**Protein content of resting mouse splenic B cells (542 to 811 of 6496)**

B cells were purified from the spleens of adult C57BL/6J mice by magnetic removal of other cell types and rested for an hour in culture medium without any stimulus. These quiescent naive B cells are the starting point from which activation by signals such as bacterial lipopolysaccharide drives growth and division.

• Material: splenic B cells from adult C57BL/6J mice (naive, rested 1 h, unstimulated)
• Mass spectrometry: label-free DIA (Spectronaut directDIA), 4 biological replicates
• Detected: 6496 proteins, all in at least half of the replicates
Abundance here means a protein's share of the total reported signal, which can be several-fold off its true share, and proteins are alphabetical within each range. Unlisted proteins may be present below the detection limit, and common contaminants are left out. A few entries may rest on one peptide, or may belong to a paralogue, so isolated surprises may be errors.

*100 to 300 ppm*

| symbol | accession | name |
| --- | --- | --- |
| Abce1 | P61222 | ATP-binding cassette sub-family E member 1 |
| Acad9 | Q8JZN5 | Complex I assembly factor ACAD9, mitochondrial |
| Acot2 | Q9QYR9 | Acyl-coenzyme A thioesterase 2, mitochondrial |
| Acot9 | Q9R0X4 | Acyl-coenzyme A thioesterase 9, mitochondrial |
| Acss1 | Q99NB1 | Acetyl-coenzyme A synthetase 2-like, mitochondrial |
| Actl6a | Q9Z2N8 | Actin-like protein 6A |
| Ago2 | Q8CJG0 | Protein argonaute-2 |
| Ahnak | E9Q616 | E9AHNAK nucleoprotein (desmoyokin) |
| Ahsa1 | Q8BK64 | Activator of 90 kDa heat shock protein ATPase homolog 1 |
| Aifm1 | Q9Z0X1 | Apoptosis-inducing factor 1, mitochondrial |
| Ak2 | Q9WTP6 | Adenylate kinase 2, mitochondrial |
| Aldh1b1 | Q9CZS1 | Aldehyde dehydrogenase X, mitochondrial |
| Anp32e | P97822 | Acidic leucine-rich nuclear phosphoprotein 32 family member E |
| Anxa11 | P97384 | Annexin A11 |
| Anxa7 | Q07076 | Annexin A7 |
| Ap1g1 | P22892 | AP-1 complex subunit gamma-1 |
| Ap1m1 | P35585 | AP-1 complex subunit mu-1 |
| Ap2a1 | P17426 | AP-2 complex subunit alpha-1 |
| Arap1 | Q4LDD4 | Arf-GAP with Rho-GAP domain, ANK repeat and PH domain-containing protein 1 |
| Arcn1 | Q5XJY5 | Coatomer subunit delta |
| Arhgap17 | Q3UIA2 | Rho GTPase-activating protein 17 |
| Arhgap4 | B1AUX5 | B1Rho GTPase activating protein 4 |
| Arid1a | A2BH40 | AT-rich interactive domain-containing protein 1A |
| Atp1a1 | Q8VDN2 | Sodium/potassium-transporting ATPase subunit alpha-1 |
| Atp2a2 | O55143 | Sarcoplasmic/endoplasmic reticulum calcium ATPase 2 |
| Atp5mf | P56135 | ATP synthase F(0) complex subunit f, mitochondrial |
| Atp6v1a | P50516 | V-type proton ATPase catalytic subunit A |
| Atp6v1b2 | P62814 | V-type proton ATPase subunit B, brain isoform |
| Bcap31 | Q61335 | B-cell receptor-associated protein 31 |
| Bclaf1 | Q8K019 | Bcl-2-associated transcription factor 1 |
| Brd4 | Q9ESU6 | Bromodomain-containing protein 4 |
| Btk | P35991 | Tyrosine-protein kinase BTK |
| Bzw1 | Q9CQC6 | eIF5-mimic protein 2 |
| Calu | O35887 | Calumenin |
| Capn1 | O35350 | Calpain-1 catalytic subunit |
| Ccar1 | Q8CH18 | Cell division cycle and apoptosis regulator protein 1 |
| Cd180 | Q62192 | CD180 antigen |
| Cd79a | P11911 | B-cell antigen receptor complex-associated protein alpha chain |
| Celf2 | Q9Z0H4 | CUGBP Elav-like family member 2 |
| Ckap5 | A2AGT5 | Cytoskeleton-associated protein 5 |
| Clint1 | Q99KN9 | Clathrin interactor 1 |
| Clta | O08585 | Clathrin light chain A |
| Cmpk1 | Q9DBP5 | UMP-CMP kinase |
| Cndp2 | Q9D1A2 | Cytosolic non-specific dipeptidase |
| Cnn3 | Q9DAW9 | Calponin-3 |
| Cnot1 | Q6ZQ08 | CCR4-NOT transcription complex subunit 1 |
| Copb2 | O55029 | Coatomer subunit beta' |
| Coro1b | Q9WUM3 | Coronin-1B |
| Coro1c | Q9WUM4 | Coronin-1C |
| Cox6c | Q9CPQ1 | Cytochrome c oxidase subunit 6C |
| Cpsf1 | Q9EPU4 | Cleavage and polyadenylation specificity factor subunit 1 |
| Cpsf3 | Q9QXK7 | Cleavage and polyadenylation specificity factor subunit 3 |
| Cstf2 | Q8BIQ5 | Cleavage stimulation factor subunit 2 |
| Cybb | Q61093 | NADPH oxidase 2 |
| Cyc1 | Q9D0M3 | Cytochrome c1, heme protein, mitochondrial |
| Cycs | P62897 | Cytochrome c, somatic |
| Cyfip2 | Q5SQX6 | Cytoplasmic FMR1-interacting protein 2 |
| Dazap1 | Q9JII5 | DAZ-associated protein 1 |
| Ddx23 | D3Z0M9 | D3Z0RNA helicase |
| Ddx6 | P54823 | Probable ATP-dependent RNA helicase DDX6 |
| Dlst | Q9D2G2 | Dihydrolipoyllysine-residue succinyltransferase component of 2-oxoglutarate dehydrogenase complex, mitochondrial |
| Dnaja2 | Q9QYJ0 | DnaJ homolog subfamily A member 2 |
| Dnajc13 | G3X922 | G3DnaJ heat shock protein family (Hsp40) member C13 |
| Dnmt1 | P13864 | DNA (cytosine-5)-methyltransferase 1 |
| Dock10 | Q8BZN6 | Dedicator of cytokinesis protein 10 |
| Dock11 | A2AF47 | Dedicator of cytokinesis protein 11 |
| Dpp3 | Q99KK7 | Dipeptidyl peptidase 3 |
| Dsp | E9Q557 | Desmoplakin |
| Eef1b | O70251 | Elongation factor 1-beta |
| Ehd1 | Q9WVK4 | EH domain-containing protein 1 |
| Eif2s2 | Q99L45 | Eukaryotic translation initiation factor 2 subunit 2 |
| Eif2s3y | Q9Z0N2 | Eukaryotic translation initiation factor 2 subunit 3, Y-linked |
| Eif3l | Q8QZY1 | Eukaryotic translation initiation factor 3 subunit L |
| Eif4g1 | Q6NZJ6 | Eukaryotic translation initiation factor 4 gamma 1 |
| Epb41l2 | O70318 | Band 4.1-like protein 2 |
| Esd | Q9R0P3 | S-formylglutathione hydrolase |
| Exosc10 | P56960 | Exosome complex component 10 |
| Fen1 | P39749 | Flap endonuclease 1 |
| Fth1 | P09528 | Ferritin heavy chain |
| Fus | P56959 | RNA-binding protein FUS |
| Gar1 | Q9CY66 | H/ACA ribonucleoprotein complex subunit 1 |
| Gart | Q64737 | Trifunctional purine biosynthetic protein adenosine-3 |
| Gatd3 | Q9D172 | Glutamine amidotransferase-like class 1 domain-containing protein 3, mitochondrial |
| Gimap7 | Q8R379 | Q8GTPase, IMAP family member 7 |
| Glg1 | Q61543 | Golgi apparatus protein 1 |
| Glod4 | Q9CPV4 | Glyoxalase domain-containing protein 4 |
| Glyr1 | Q922P9 | Cytokine-like nuclear factor N-PAC |
| Got1 | P05201 | Aspartate aminotransferase, cytoplasmic |
| Gpx1 | P11352 | Glutathione peroxidase 1 |
| Gstp1 | P19157 | Glutathione S-transferase P 1 |
| Gtpbp4 | Q99ME9 | GTP-binding protein 4 |
| Gvin1 | Q80SU7 | Interferon-induced very large GTPase 1 |
| H2-Eb1 | P04230 | H-2 class II histocompatibility antigen, E-B beta chain |
| Heatr1 | G3X9B1 | G3X9HEAT repeat-containing protein 1 |
| Helz2 | E9QAM5 | 3'-5' exoribonuclease HELZ2 |
| Hip1r | Q9JKY5 | Huntingtin-interacting protein 1-related protein |
| Hprt1 | P00493 | Hypoxanthine-guanine phosphoribosyltransferase |
| Hsd17b10 | O08756 | 3-hydroxyacyl-CoA dehydrogenase type-2 |
| Hsph1 | Q61699 | Heat shock protein 105 kDa |
| Iars1 | Q8BU30 | Isoleucine--tRNA ligase, cytoplasmic |
| Idh3a | Q9D6R2 | Isocitrate dehydrogenase [NAD] subunit alpha, mitochondrial |
| Idh3b | Q91VA7 | Q91Isocitrate dehydrogenase |
| Ifi203 | O35368 | Interferon-activable protein 203 |
| Ighd | A0A0A6YW14 | A0A0A6Immunoglobulin heavy constant delta |
| Ik | Q9Z1M8 | Protein Red |
| Ilf2 | Q9CXY6 | Interleukin enhancer-binding factor 2 |
| Impdh2 | P24547 | Inosine-5'-monophosphate dehydrogenase 2 |
| Itpr2 | Q9Z329 | Inositol 1,4,5-trisphosphate-gated calcium channel ITPR2 |
| Ivd | Q9JHI5 | Isovaleryl-CoA dehydrogenase, mitochondrial |
| Kars1 | Q99MN1 | Lysine--tRNA ligase |
| Letm1 | Q9Z2I0 | Mitochondrial proton/calcium exchanger protein |
| Lnpep | Q8C129 | Leucyl-cystinyl aminopeptidase |
| Lonp1 | Q8CGK3 | Lon protease homolog, mitochondrial |
| Lrrc59 | Q922Q8 | Leucine-rich repeat-containing protein 59 |
| Luc7l | Q9CYI4 | Putative RNA-binding protein Luc7-like 1 |
| Luc7l2 | Q7TNC4 | Putative RNA-binding protein Luc7-like 2 |
| Lyn | P25911 | Tyrosine-protein kinase Lyn |
| Magoh | P61327 | Protein mago nashi homolog |
| Mapk1 | P63085 | Mitogen-activated protein kinase 1 |
| Mapre1 | Q61166 | Microtubule-associated protein RP/EB family member 1 |
| Mcm2 | P97310 | DNA replication licensing factor MCM2 |
| Mcm6 | P97311 | DNA replication licensing factor MCM6 |
| Mki67 | E9PVX6 | Proliferation marker protein Ki-67 |
| Mogs | Q80UM7 | Mannosyl-oligosaccharide glucosidase |
| Mtap | Q9CQ65 | S-methyl-5'-thioadenosine phosphorylase |
| Mtdh | Q80WJ7 | Protein LYRIC |
| Mtrex | Q9CZU3 | Exosome RNA helicase MTR4 |
| Myo18a | Q9JMH9 | Unconventional myosin-XVIIIa |
| Myo1e | E9Q634 | Unconventional myosin-Ie |
| Naca | P70670 | Nascent polypeptide-associated complex subunit alpha, muscle-specific form |
| Nap1l1 | P28656 | Nucleosome assembly protein 1-like 1 |
| Nap1l4 | Q78ZA7 | Nucleosome assembly protein 1-like 4 |
| Ncbp1 | Q3UYV9 | Nuclear cap-binding protein subunit 1 |
| Nckap1l | Q8K1X4 | Nck-associated protein 1-like |
| Ndufs2 | Q91WD5 | NADH dehydrogenase [ubiquinone] iron-sulfur protein 2, mitochondrial |
| Nfkb1 | P25799 | Nuclear factor NF-kappa-B p105 subunit |
| Nipbl | Q6KCD5 | Nipped-B-like protein |
| Nme1 | P15532 | Nucleoside diphosphate kinase A |
| Npepps | Q11011 | Puromycin-sensitive aminopeptidase |
| Nsun2 | Q1HFZ0 | RNA cytosine C(5)-methyltransferase NSUN2 |
| Nup205 | B9EJ54 | B9Nucleoporin 205 |
| Nup85 | Q8R480 | Nuclear pore complex protein Nup85 |
| Nup93 | Q8BJ71 | Nuclear pore complex protein Nup93 |
| Nup98 | Q6PFD9 | Nuclear pore complex protein Nup98-Nup96 |
| Oat | P29758 | Ornithine aminotransferase, mitochondrial |
| Pabpn1 | Q8CCS6 | Polyadenylate-binding protein 2 |
| Pafah1b1 | P63005 | Platelet-activating factor acetylhydrolase IB subunit beta |
| Paics | Q9DCL9 | Bifunctional phosphoribosylaminoimidazole carboxylase/phosphoribosylaminoimidazole succinocarboxamide synthetase |
| Pax5 | Q02650 | Paired box protein Pax-5 |
| Pck2 | Q8BH04 | Phosphoenolpyruvate carboxykinase [GTP], mitochondrial |
| Pcna | P17918 | Proliferating cell nuclear antigen |
| Pdcd11 | Q6NS46 | Protein RRP5 homolog |
| Pdcd4 | Q61823 | Programmed cell death protein 4 |
| Pgm2 | Q7TSV4 | Phosphopentomutase |
| Pik3ap1 | Q9EQ32 | Phosphoinositide 3-kinase adapter protein 1 |
| Pitpna | P53810 | Phosphatidylinositol transfer protein alpha isoform |
| Plaa | P27612 | Phospholipase A-2-activating protein |
| Pnkp | Q9JLV6 | Bifunctional polynucleotide phosphatase/kinase |
| Pnn | O35691 | Pinin |
| Ppp2cb | P62715 | Serine/threonine-protein phosphatase 2A catalytic subunit beta isoform |
| Ppp3ca | P63328 | Protein phosphatase 3 catalytic subunit alpha |
| Prdx3 | P20108 | Thioredoxin-dependent peroxide reductase, mitochondrial |
| Prdx5 | P99029 | Peroxiredoxin-5, mitochondrial |
| Prep | Q9QUR6 | Prolyl endopeptidase |
| Prkar1a | Q9DBC7 | cAMP-dependent protein kinase type I-alpha regulatory subunit |
| Prkcd | P28867 | Protein kinase C delta type |
| Prkcsh | O08795 | Glucosidase 2 subunit beta |
| Prpf40a | Q9R1C7 | Pre-mRNA-processing factor 40 homolog A |
| Prps1 | Q9D7G0 | Ribose-phosphate pyrophosphokinase 1 |
| Psma2 | P49722 | Proteasome subunit alpha type-2 |
| Psmb10 | O35955 | Proteasome subunit beta type-10 |
| Psmb3 | Q9R1P1 | Proteasome subunit beta type-3 |
| Psmb8 | P28063 | Proteasome subunit beta type-8 |
| Psmc1 | P62192 | 26S proteasome regulatory subunit 4 |
| Psmc3 | O88685 | 26S proteasome regulatory subunit 6A |
| Psmc4 | P54775 | 26S proteasome regulatory subunit 6B |
| Psmc5 | P62196 | 26S proteasome regulatory subunit 8 |
| Psmd1 | Q3TXS7 | 26S proteasome non-ATPase regulatory subunit 1 |
| Psmd12 | Q9D8W5 | 26S proteasome non-ATPase regulatory subunit 12 |
| Psmd13 | Q9WVJ2 | 26S proteasome non-ATPase regulatory subunit 13 |
| Psmd6 | Q99JI4 | 26S proteasome non-ATPase regulatory subunit 6 |
| Pspc1 | Q8R326 | Paraspeckle component 1 |
| Ptma | P26350 | Prothymosin alpha |
| Ptpn1 | P35821 | Tyrosine-protein phosphatase non-receptor type 1 |
| Rab1a | P62821 | Ras-related protein Rab-1A |
| Rab1b | Q9D1G1 | Ras-related protein Rab-1B |
| Rab21 | P35282 | Ras-related protein Rab-21 |
| Rab5a | Q9CQD1 | Ras-related protein Rab-5A |
| Rad21 | Q61550 | Double-strand-break repair protein rad21 homolog |
| Ranbp1 | P34022 | Ran-specific GTPase-activating protein |
| Rbm3 | O89086 | RNA-binding protein 3 |
| Rbm39 | Q8VH51 | RNA-binding protein 39 |
| Rbm8a | Q9CWZ3 | RNA-binding protein 8A |
| Rel | P15307 | Proto-oncogene c-Rel |
| Rhog | P84096 | Rho-related GTP-binding protein RhoG |
| Rigi | Q6Q899 | Antiviral innate immune response receptor RIG-I |
| Rpl10l | P86048 | Large ribosomal subunit protein uL16-like |
| Rpl15 | Q9CZM2 | Large ribosomal subunit protein eL15 |
| Rpl19 | P84099 | Large ribosomal subunit protein eL19 |
| Rpl24 | Q8BP67 | Large ribosomal subunit protein eL24 |
| Rpl28 | P41105 | Large ribosomal subunit protein eL28 |
| Rpl36a | P83882 | Large ribosomal subunit protein eL42 |
| Rpl9 | P51410 | Large ribosomal subunit protein uL6 |
| Rprd1b | Q9CSU0 | Regulation of nuclear pre-mRNA domain-containing protein 1B |
| Rps10 | P63325 | Small ribosomal subunit protein eS10 |
| Rps21 | Q9CQR2 | Small ribosomal subunit protein eS21 |
| Rps24 | P62849 | Small ribosomal subunit protein eS24 |
| Rps26 | P62855 | Small ribosomal subunit protein eS26 |
| Rps28 | P62858 | Small ribosomal subunit protein eS28 |
| Rrbp1 | Q99PL5 | Ribosome-binding protein 1 |
| Rsl1d1 | Q8BVY0 | Ribosomal L1 domain-containing protein 1 |
| Sae1 | Q9R1T2 | SUMO-activating enzyme subunit 1 |
| Safb | D3YXK2 | Scaffold attachment factor B1 |
| Sap18 | O55128 | Histone deacetylase complex subunit SAP18 |
| Sars1 | P26638 | Serine--tRNA ligase, cytoplasmic |
| Sart1 | Q9Z315 | U4/U6.U5 tri-snRNP-associated protein 1 |
| Sec31a | Q3UPL0 | Protein transport protein Sec31A |
| Septin1 | P42209 | Septin-1 |
| Septin11 | Q8C1B7 | Septin-11 |
| Septin7 | O55131 | Septin-7 |
| Sf1 | Q64213 | Splicing factor 1 |
| Sin3a | Q60520 | Paired amphipathic helix protein Sin3a |
| Sipa1 | P46062 | Signal-induced proliferation-associated protein 1 |
| Smap2 | Q7TN29 | Stromal membrane-associated protein 2 |
| Smarcc1 | P97496 | SWI/SNF complex subunit SMARCC1 |
| Smu1 | Q3UKJ7 | WD40 repeat-containing protein SMU1 |
| Snrnp40 | Q6PE01 | U5 small nuclear ribonucleoprotein 40 kDa protein |
| Snrpd1 | P62315 | Small nuclear ribonucleoprotein Sm D1 |
| Snrpe | P62305 | Small nuclear ribonucleoprotein E |
| Snw1 | Q9CSN1 | SNW domain-containing protein 1 |
| Sri | Q6P069 | Sorcin |
| Srsf4 | Q8VE97 | Serine/arginine-rich splicing factor 4 |
| Stag1 | Q9D3E6 | Cohesin subunit SA-1 |
| Sting1 | Q3TBT3 | Stimulator of interferon genes protein |
| Stk10 | O55098 | Serine/threonine-protein kinase 10 |
| Stk24 | Q99KH8 | Serine/threonine-protein kinase 24 |
| Stk4 | Q9JI11 | Serine/threonine-protein kinase 4 |
| Suclg2 | Q9Z2I8 | Succinate--CoA ligase [GDP-forming] subunit beta, mitochondrial |
| Supt6h | Q62383 | Transcription elongation factor SPT6 |
| Sympk | Q80X82 | Symplekin |
| Tfam | P40630 | Transcription factor A, mitochondrial |
| Thumpd1 | Q99J36 | THUMP domain-containing protein 1 |
| Tma7 | Q8K003 | Translation machinery-associated protein 7 |
| Tmod3 | Q9JHJ0 | Tropomodulin-3 |
| Tmx3 | Q8BXZ1 | Protein disulfide-isomerase TMX3 |
| Tomm34 | Q9CYG7 | Mitochondrial import receptor subunit TOM34 |
| Tra2b | P62996 | Transformer-2 protein homolog beta |
| Trip12 | G5E870 | E3 ubiquitin-protein ligase TRIP12 |
| Trrap | Q80YV3 | Transformation/transcription domain-associated protein |
| Tsn | Q62348 | Translin |
| Tuba4a | P68368 | Tubulin alpha-4A chain |
| Twf2 | Q9Z0P5 | Twinfilin-2 |
| Txn | P10639 | Thioredoxin |
| U2surp | Q6NV83 | U2 snRNP-associated SURP motif-containing protein |
| Ube2i | P63280 | SUMO-conjugating enzyme UBC9 |
| Ube2l3 | P68037 | Ubiquitin-conjugating enzyme E2 L3 |
| Ube2n | P61089 | Ubiquitin-conjugating enzyme E2 N |
| Ube2v1 | Q9CZY3 | Ubiquitin-conjugating enzyme E2 variant 1 |
| Upf1 | Q9EPU0 | Regulator of nonsense transcripts 1 |
| Uqcrfs1 | Q9CR68 | Cytochrome b-c1 complex subunit Rieske, mitochondrial |
| Uso1 | Q9Z1Z0 | General vesicular transport factor p115 |
| Usp39 | Q3TIX9 | Ubiquitin carboxyl-terminal hydrolase 39 |
| Vapa | Q9WV55 | Vesicle-associated membrane protein-associated protein A |
| Vasp | P70460 | Vasodilator-stimulated phosphoprotein |
| Vcl | Q64727 | Vinculin |
| Vps35 | Q9EQH3 | Vacuolar protein sorting-associated protein 35 |
| Was | P70315 | Actin nucleation-promoting factor WAS |
| Ybx1 | P62960 | Y-box-binding protein 1 |
| Ywhag | P61982 | 14-3-3 protein gamma |
| Znf638 | Q61464 | Zinc finger protein 638 |